## Rhodotorula toruloides RHTO_07835 (Protein phosphatase 2c) [M7WYN4]

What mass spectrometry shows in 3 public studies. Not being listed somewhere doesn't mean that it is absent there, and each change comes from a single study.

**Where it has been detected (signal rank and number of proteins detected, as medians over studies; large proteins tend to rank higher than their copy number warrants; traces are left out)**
  cultured cells | rank 1200 of 2800 (3 studies, 960 to 1700)

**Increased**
  120 h stationary phase vs 48 h exponential phase, in Rhodotorula toruloides cells grown on xylose in batch bioreactors: 1.9x (n=3)
  168 h late stationary phase vs 48 h exponential phase, in Rhodotorula toruloides cells grown on xylose in batch bioreactors: 1.8x (n=3)